# Proteins co-purifying with GFP-GABARAPL2 from human MCF-7 breast cancer cells, compared with a GFP control

GABARAPL2, also called GATE16, is an ATG8-family protein. It is conjugated to autophagosome membranes and recruits LIR-motif proteins, including cargo receptors. In MCF-7 breast cancer cells, doxycycline was used to induce GFP-tagged GABARAPL2, which was then pulled down on anti-GFP beads. The comparison is with pull-downs from cells expressing only a GFP-3xFLAG tag. The study was testing whether autophagy targets centriolar satellite components.

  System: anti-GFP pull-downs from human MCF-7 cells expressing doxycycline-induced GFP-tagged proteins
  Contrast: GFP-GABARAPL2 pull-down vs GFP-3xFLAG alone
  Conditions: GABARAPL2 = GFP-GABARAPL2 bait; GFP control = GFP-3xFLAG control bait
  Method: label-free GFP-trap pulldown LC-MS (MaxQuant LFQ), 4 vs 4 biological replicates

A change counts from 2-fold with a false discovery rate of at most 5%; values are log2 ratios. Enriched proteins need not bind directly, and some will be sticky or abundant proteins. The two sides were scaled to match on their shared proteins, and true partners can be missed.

Of 165 proteins compared, 77 were enriched.

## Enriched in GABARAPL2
gene	log2 ratio	replicates agreeing	q
UBB	+3.7	4/4	3e-05
RPL6	+2.7	4/4	0.0001
RPL8	+2.6	4/4	3e-05
EIF3C/EIF3CL	+2.2	4/4	3e-05
NCL	+1.9	4/4	0.0009
PRPF8	+1.7	4/4	0.0004
ACTG1/ACTB	+1.7	4/4	0.0003
SERBP1	+1.7	4/4	0.007
SF3B1	+1.6	4/4	0.01
SF3B3	+1.3	4/4	0.004
RPS7	+1.0	4/4	0.001

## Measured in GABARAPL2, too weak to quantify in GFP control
gene name	replicates detected
SQSTM1	4/4
NIPSNAP1	4/4
KBTBD7	4/4
ATG7	4/4
TBC1D5	4/4
RABGAP1	4/4
CEP131	4/4
KEAP1	4/4
HADHA	4/4
ATG3	4/4
HADHB	4/4
PRDX4	4/4
PCM1	4/4
NIPSNAP2	4/4
EPPK1	4/4
LRPPRC	4/4
TP53BP1	4/4
NEDD4	4/4
KBTBD6	4/4
ATG16L1	4/4
NSUN4	4/4
AGR2	4/4
RPL15	4/4
MFAP1	4/4
RPL31	4/4
PABPC1/PABPC3	4/4
ATG5	4/4
RPL7	4/4
RPL26	4/4
TBC1D9	4/4
ATG4B	4/4
NBR1	4/4
RPL18	4/4
CTNND1	4/4
RPL7A	4/4
TCP1	4/4
CCT4	4/4
RPL10A	4/4
RPL12	4/4
RPL27	4/4
TECR	4/4
RPL3	4/4
CCT8	4/4
HACD3	4/4
MRPL38	4/4
PLEC	4/4
RPL10	4/4
TBC1D2B	4/4
RPL13A	4/4
SFPQ	4/4
GLG1	4/4
RPS25	4/4
VPS35	4/4
EIF3B	4/4
EIF3A	4/4
CCT3	4/4
FTSJ3	4/4
PHB1	4/4
CCT2	4/4
RPL19	4/4
SF3B2	4/4
RPLP0	4/4
IMMT	4/4
MTERF4	4/4
CPT1A	4/4
CCT6A	4/4

Proteins recovered only with the bait include SQSTM1, ATG7 and ATG3, as well as KEAP1, TBC1D5, RABGAP1 and the centriolar satellite protein CEP131. Many of these carry or bind LIR motifs. Ribosomal proteins, splicing factors and ubiquitin are also raised. These are common background in GFP pull-downs and should not be read as specific partners.